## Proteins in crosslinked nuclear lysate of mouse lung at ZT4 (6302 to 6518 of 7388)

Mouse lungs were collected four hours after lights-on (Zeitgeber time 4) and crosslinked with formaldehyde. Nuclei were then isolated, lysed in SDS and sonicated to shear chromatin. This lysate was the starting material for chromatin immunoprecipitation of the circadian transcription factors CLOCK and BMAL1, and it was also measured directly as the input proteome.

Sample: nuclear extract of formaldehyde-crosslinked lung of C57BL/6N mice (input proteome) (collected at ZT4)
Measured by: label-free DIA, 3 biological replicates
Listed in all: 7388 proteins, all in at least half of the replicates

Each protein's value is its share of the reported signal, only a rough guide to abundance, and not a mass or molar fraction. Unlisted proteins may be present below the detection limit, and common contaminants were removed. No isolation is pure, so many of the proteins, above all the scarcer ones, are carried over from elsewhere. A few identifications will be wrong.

| rank | symbol | amount (ppm) | detected in | known location |
| --- | --- | --- | --- | --- |
| 6302 | Irs1 | 4.8 | 3/3 | cytoplasm and nucleus |
| 6303 | Tyk2 | 4.8 | 3/3 |  |
| 6304 | Abca5 | 4.8 | 3/3 | Golgi and lysosome |
| 6305 | Aqp4 | 4.8 | 3/3 | cell membrane and basolateral cell membrane |
| 6306 | Ccdc88c | 4.8 | 2/3 | cytoplasm and cell junction |
| 6307 | Sync | 4.8 | 3/3 | cytoplasm and perinuclear region |
| 6308 | Ift81 | 4.8 | 3/3 | cell projection and cilium |
| 6309 | Med4 | 4.8 | 3/3 | nucleus |
| 6310 | Hps6 | 4.8 | 3/3 | microsome membrane and cytoplasm |
| 6311 | S100a14 | 4.8 | 2/3 | cytoplasm |
| 6312 | Zscan21 | 4.8 | 3/3 | nucleus |
| 6313 | Ttc4 | 4.8 | 3/3 | nucleus and nucleoplasm |
| 6314 | Crtc2 | 4.8 | 3/3 | cytoplasm and nucleus |
| 6315 | Exd2 | 4.8 | 3/3 | mitochondrion and nucleus |
| 6316 | Plcd3 | 4.8 | 3/3 | membrane and cytoplasm |
| 6317 | Ehmt2 | 4.8 | 3/3 | nucleus and chromosome |
| 6318 | Zfp871 | 4.8 | 3/3 |  |
| 6319 | Suz12 | 4.8 | 3/3 | nucleus and chromosome |
| 6320 | Mgmt | 4.8 | 3/3 | nucleus |
| 6321 | Arhgef40 | 4.8 | 3/3 | cytoplasm |
| 6322 | Nars2 | 4.8 | 3/3 | mitochondrion |
| 6323 | Pgap1 | 4.8 | 3/3 | endoplasmic reticulum |
| 6324 | Lin37 | 4.8 | 2/3 |  |
| 6325 | Nhsl1 | 4.8 | 3/3 |  |
| 6326 | Slc23a2 | 4.8 | 3/3 | cell membrane |
| 6327 | Rab4a | 4.8 | 2/3 | membrane and cytoplasm |
| 6328 | Jmjd1c | 4.7 | 3/3 | nucleus |
| 6329 | Arl5a | 4.7 | 3/3 |  |
| 6330 | Baz1a | 4.7 | 2/3 | nucleus |
| 6331 | Parn | 4.7 | 3/3 | nucleus and cytoplasm |
| 6332 | Zkscan3 | 4.7 | 3/3 | nucleus and cytoplasm |
| 6333 | Slx9 | 4.7 | 3/3 | nucleus and nucleolus |
| 6334 | Map2k6 | 4.7 | 3/3 | nucleus and cytoplasm |
| 6335 | Yeats2 | 4.7 | 3/3 | nucleus |
| 6336 | Pla2g15 | 4.7 | 3/3 | secreted and lysosome |
| 6337 | Zfyve19 | 4.7 | 3/3 | cytoplasm and cytoskeleton |
| 6338 | Tmem120a | 4.7 | 3/3 | cell membrane and nucleus |
| 6339 | Kdelr2 | 4.7 | 2/3 | endoplasmic reticulum and Golgi |
| 6340 | Mmp19 | 4.7 | 3/3 | cell membrane and secreted |
| 6341 | Tsc22d2 | 4.7 | 3/3 |  |
| 6342 | Agap1 | 4.7 | 3/3 | cytoplasm |
| 6343 | Pter | 4.7 | 3/3 | cytoplasm and cytosol |
| 6344 | Myorg | 4.7 | 3/3 | nucleus and endoplasmic reticulum |
| 6345 | Rpia | 4.7 | 3/3 |  |
| 6346 | Pop7 | 4.7 | 3/3 | nucleus and nucleolus |
| 6347 | Plod2 | 4.7 | 3/3 | rough endoplasmic reticulum membrane |
| 6348 | Timm21 | 4.7 | 2/3 | mitochondrion |
| 6349 | Cyp4f14 | 4.7 | 3/3 | endoplasmic reticulum and microsome membrane |
| 6350 | Cachd1 | 4.7 | 3/3 | membrane |
| 6351 | Rpain | 4.7 | 3/3 | nucleus |
| 6352 | Igkv6-23 | 4.7 | 3/3 |  |
| 6353 | Dmkn | 4.7 | 2/3 | secreted |
| 6354 | Bak1 | 4.7 | 3/3 | mitochondrion |
| 6355 | Rapgef2 | 4.7 | 3/3 | cytoplasm and perinuclear region |
| 6356 | Tmem38a | 4.7 | 2/3 | sarcoplasmic reticulum membrane and nucleus |
| 6357 | Tprn | 4.7 | 3/3 | cell projection and stereocilium |
| 6358 | Fzd7 | 4.7 | 3/3 | cell membrane and endosome membrane |
| 6359 | Ttc5 | 4.6 | 3/3 | nucleus and cytoplasm |
| 6360 | Chad | 4.6 | 3/3 | secreted and extracellular space |
| 6361 | Ap1g2 | 4.6 | 3/3 | Golgi and cytoplasmic vesicle membrane |
| 6362 | Pes1 | 4.6 | 3/3 | nucleus and nucleolus |
| 6363 | Ptp4a3 | 4.6 | 3/3 | cell membrane and early endosome |
| 6364 | Ptges | 4.6 | 3/3 | membrane and cytoplasm |
| 6365 | Mtx3 | 4.6 | 3/3 |  |
| 6366 | Ppp6r2 | 4.6 | 3/3 | cytoplasm |
| 6367 | Trpv2 | 4.6 | 3/3 | cell membrane and cytoplasm |
| 6368 | Stard3 | 4.6 | 3/3 | late endosome membrane |
| 6369 | Sirt7 | 4.6 | 3/3 | nucleus and nucleolus |
| 6370 | Zfyve27 | 4.6 | 3/3 | recycling endosome membrane and endoplasmic reticulum |
| 6371 | Mgat2 | 4.6 | 3/3 | Golgi |
| 6372 | Trmt11 | 4.6 | 3/3 | cytoplasm |
| 6373 | Zfyve16 | 4.6 | 3/3 | cytoplasm and early endosome membrane |
| 6374 | Bud13 | 4.6 | 3/3 | nucleus |
| 6375 | Sumf1 | 4.6 | 2/3 | endoplasmic reticulum |
| 6376 | Ccdc86 | 4.6 | 3/3 | nucleus and chromosome |
| 6377 | Fgf2 | 4.6 | 3/3 | secreted and nucleus |
| 6378 | Shpk | 4.6 | 3/3 | cytoplasm |
| 6379 | Sh3gl2 | 4.6 | 3/3 | cytoplasm and membrane |
| 6380 | Bltp2 | 4.6 | 3/3 | cell membrane and endoplasmic reticulum |
| 6381 | Cblb | 4.6 | 2/3 | cytoplasm |
| 6382 | Rab43 | 4.6 | 3/3 | cytoplasmic vesicle and phagosome |
| 6383 | Tut1 | 4.6 | 3/3 | nucleus and nucleolus |
| 6384 | Ogg1 | 4.6 | 3/3 | nucleus and nucleoplasm |
| 6385 | Rangrf | 4.5 | 2/3 | nucleus and cytoplasm |
| 6386 | Spag7 | 4.5 | 3/3 | nucleus |
| 6387 | Esf1 | 4.5 | 3/3 | nucleus and nucleolus |
| 6388 | Ccdc59 | 4.5 | 3/3 | nucleus |
| 6389 | Hgfac | 4.5 | 3/3 | secreted |
| 6390 | Eif1a | 4.5 | 3/3 | cytoplasm |
| 6391 | Vps72 | 4.5 | 3/3 | nucleus |
| 6392 | Rab6b | 4.5 | 2/3 | Golgi and endoplasmic reticulum |
| 6393 | Ces2g | 4.5 | 3/3 |  |
| 6394 | Rph3al | 4.5 | 3/3 | cytoplasm and cytoplasmic vesicle |
| 6395 | Tanc2 | 4.5 | 3/3 | cell projection and dendritic spine |
| 6396 | Spats2l | 4.5 | 3/3 | cytoplasm and nucleus |
| 6397 | Nav2 | 4.5 | 3/3 |  |
| 6398 | Lpxn | 4.5 | 3/3 | cytoplasm and cell junction |
| 6399 | Ces2e | 4.5 | 3/3 | microsome |
| 6400 | Sdhd | 4.5 | 3/3 | mitochondrion |
| 6401 | Kiaa0319l | 4.5 | 3/3 | cytoplasmic granule membrane and Golgi |
| 6402 | Rsrc1 | 4.5 | 3/3 | nucleus and cytoplasm |
| 6403 | Maged1 | 4.5 | 3/3 | nucleus and cytoplasm |
| 6404 | Gpcpd1 | 4.5 | 3/3 | cytoplasm and cytosol |
| 6405 | Sclt1 | 4.5 | 2/3 | cytoplasm and cytoskeleton |
| 6406 | Fam118b | 4.5 | 3/3 | nucleus and cajal body |
| 6407 | Ccdc186 | 4.5 | 3/3 |  |
| 6408 | Dhrsx | 4.5 | 3/3 | lipid droplet and secreted |
| 6409 | Psme4 | 4.5 | 3/3 | cytoplasm and cytosol |
| 6410 | Adap1 | 4.5 | 3/3 |  |
| 6411 | Cyp3a13 | 4.5 | 3/3 | endoplasmic reticulum and microsome membrane |
| 6412 | Plxna2 | 4.4 | 3/3 | cell membrane |
| 6413 | Las1l | 4.4 | 3/3 | nucleus and nucleolus |
| 6414 | Gm12250 | 4.4 | 3/3 | membrane and cytoplasmic vesicle membrane |
| 6415 | Pde2a | 4.4 | 3/3 | cytoplasm and mitochondrion |
| 6416 | Fam151b | 4.4 | 3/3 |  |
| 6417 | Ptcd2 | 4.4 | 3/3 | mitochondrion |
| 6418 | Sec22a | 4.4 | 3/3 | endoplasmic reticulum |
| 6419 | Igf2bp3 | 4.4 | 3/3 | nucleus and cytoplasm |
| 6420 | Rrp15 | 4.4 | 3/3 |  |
| 6421 | Brd9 | 4.4 | 3/3 | nucleus |
| 6422 | Etnk1 | 4.4 | 3/3 | cytoplasm |
| 6423 | Apc | 4.4 | 3/3 | cell junction and adherens junction |
| 6424 | Wdr6 | 4.4 | 3/3 | cytoplasm |
| 6425 | Vipr2 | 4.4 | 3/3 | cell membrane |
| 6426 | Opa3 | 4.4 | 2/3 | mitochondrion |
| 6427 | Clcnka | 4.4 | 3/3 | basolateral cell membrane |
| 6428 | Dock11 | 4.4 | 3/3 |  |
| 6429 | Gnb5 | 4.4 | 2/3 | membrane |
| 6430 | Ormdl1 | 4.4 | 3/3 | endoplasmic reticulum |
| 6431 | Sfr1 | 4.4 | 2/3 | nucleus |
| 6432 | Kdm3a | 4.4 | 3/3 | cytoplasm and nucleus |
| 6433 | Dnaaf5 | 4.4 | 3/3 | cytoplasm and cytoplasmic granule |
| 6434 | Polr3a | 4.4 | 2/3 |  |
| 6435 | Gja5 | 4.4 | 3/3 | cell membrane and cell junction |
| 6436 | Trmt1l | 4.4 | 3/3 | nucleus and nucleolus |
| 6437 | Masp2 | 4.4 | 3/3 | secreted |
| 6438 | Actr8 | 4.4 | 3/3 | nucleus and chromosome |
| 6439 | Smarcd3 | 4.4 | 3/3 | nucleus |
| 6440 | Scarf1 | 4.4 | 3/3 | membrane |
| 6441 | Ctla2a | 4.4 | 3/3 | secreted |
| 6442 | Fbxl15 | 4.3 | 3/3 | cytoplasm |
| 6443 | Pepd | 4.3 | 3/3 |  |
| 6444 | Klhl40 | 4.3 | 2/3 | cytoplasm and myofibril |
| 6445 | Retsat | 4.3 | 3/3 | endoplasmic reticulum |
| 6446 | Odad4 | 4.3 | 3/3 | cell projection and cilium |
| 6447 | Epn3 | 4.3 | 3/3 | cytoplasm and cell cortex |
| 6448 | Scarb1 | 4.3 | 3/3 | cell membrane and membrane |
| 6449 | Med28 | 4.3 | 2/3 | nucleus and cytoplasm |
| 6450 | Rsph3a/Rsph3b | 4.3 | 3/3 | cytoplasm and cytoskeleton |
| 6451 | Ankrd2 | 4.3 | 2/3 | cytoplasm and myofibril |
| 6452 | Exoc3l2 | 4.3 | 3/3 |  |
| 6453 | Cyfip2 | 4.3 | 3/3 | cytoplasm and nucleus |
| 6454 | Imp4 | 4.3 | 3/3 | nucleus and nucleolus |
| 6455 | Senp1 | 4.3 | 3/3 | nucleus and cytoplasm |
| 6456 | Ica1 | 4.3 | 3/3 | cytoplasm and cytosol |
| 6457 | Dcaf1 | 4.3 | 3/3 | cytoplasm and nucleus |
| 6458 | Ccdc102a | 4.3 | 3/3 |  |
| 6459 | Alg12 | 4.3 | 3/3 | endoplasmic reticulum |
| 6460 | Sox13 | 4.3 | 3/3 | nucleus and cytoplasm |
| 6461 | Mrpl20 | 4.3 | 2/3 | mitochondrion |
| 6462 | Sra1 | 4.3 | 3/3 | nucleus and cytoplasm |
| 6463 | Als2 | 4.3 | 3/3 |  |
| 6464 | Mrps5 | 4.3 | 3/3 | mitochondrion |
| 6465 | Ipo13 | 4.2 | 3/3 | cytoplasm and nucleus |
| 6466 | Rfc3 | 4.2 | 2/3 | nucleus |
| 6467 | Atad2b | 4.2 | 3/3 |  |
| 6468 | Itm2c | 4.2 | 3/3 | lysosome and cell membrane |
| 6469 | Dnajb9 | 4.2 | 3/3 | endoplasmic reticulum |
| 6470 | Sc5d | 4.2 | 3/3 | endoplasmic reticulum |
| 6471 | Sdhaf4 | 4.2 | 2/3 | mitochondrion |
| 6472 | Cul7 | 4.2 | 3/3 | cytoplasm and cytoskeleton |
| 6473 | Spin1 | 4.2 | 3/3 | nucleus and cytoplasm |
| 6474 | Pusl1 | 4.2 | 3/3 |  |
| 6475 | H2-T24 | 4.2 | 3/3 |  |
| 6476 | Kifap3 | 4.2 | 3/3 |  |
| 6477 | R3hdm1 | 4.2 | 3/3 |  |
| 6478 | Sil1 | 4.2 | 3/3 | endoplasmic reticulum |
| 6479 | Cic | 4.2 | 3/3 | nucleus |
| 6480 | Phf10 | 4.2 | 3/3 | nucleus |
| 6481 | Pum3 | 4.2 | 2/3 | nucleus and nucleolus |
| 6482 | Itprid2 | 4.2 | 3/3 | cytoplasm |
| 6483 | Alg9 | 4.2 | 3/3 | endoplasmic reticulum |
| 6484 | Gmeb1 | 4.2 | 3/3 | nucleus and cytoplasm |
| 6485 | Sox17 | 4.2 | 3/3 | nucleus |
| 6486 | Rpap1 | 4.2 | 3/3 | nucleus |
| 6487 | Ceacam2 | 4.2 | 3/3 | cell membrane |
| 6488 | Fam241b | 4.2 | 3/3 | membrane |
| 6489 | Ttc12 | 4.2 | 3/3 | cytoplasm |
| 6490 | Ltv1 | 4.2 | 3/3 |  |
| 6491 | Fam120c | 4.2 | 3/3 |  |
| 6492 | Abt1 | 4.2 | 2/3 | nucleus and nucleolus |
| 6493 | Egln1 | 4.2 | 3/3 | cytoplasm and nucleus |
| 6494 | Atf1 | 4.1 | 3/3 | nucleus |
| 6495 | Tatdn1 | 4.1 | 2/3 | nucleus |
| 6496 | Limk2 | 4.1 | 2/3 | cytoplasm and cytoskeleton |
| 6497 | Irgq | 4.1 | 3/3 | lysosome and cytoplasmic vesicle |
| 6498 | Otud3 | 4.1 | 3/3 | cytoplasm and nucleus |
| 6499 | Psd3 | 4.1 | 3/3 | cell membrane and cell projection |
| 6500 | Chka | 4.1 | 3/3 | cytoplasm and cytosol |
| 6501 | Gse1 | 4.1 | 3/3 |  |
| 6502 | Sirt3 | 4.1 | 3/3 | mitochondrion and cytoplasm |
| 6503 | Usp33 | 4.1 | 3/3 | cytoplasm and perinuclear region |
| 6504 | Kctd12b | 4.1 | 3/3 |  |
| 6505 | Daxx | 4.1 | 2/3 | cytoplasm and nucleus |
| 6506 | Tfpi | 4.1 | 2/3 | secreted |
| 6507 | Snx13 | 4.1 | 3/3 | early endosome membrane |
| 6508 | Fstl1 | 4.1 | 3/3 | secreted |
| 6509 | Med21 | 4.1 | 3/3 | nucleus |
| 6510 | Prnp | 4.1 | 3/3 | cell membrane and Golgi |
| 6511 | Dgkg | 4.1 | 2/3 | membrane and cytoplasm |
| 6512 | Tmem63a | 4.1 | 3/3 | lysosome and early endosome membrane |
| 6513 | Ccdc88b | 4.1 | 3/3 | membrane and cytoplasm |
| 6514 | Poglut2 | 4.1 | 3/3 | endoplasmic reticulum |
| 6515 | Slc25a16 | 4.1 | 3/3 | mitochondrion |
| 6516 | Rab24 | 4 | 3/3 | cytoplasm and cytosol |
| 6517 | Pclo | 4 | 3/3 | presynaptic active zone |
| 6518 | Vav2 | 4 | 3/3 |  |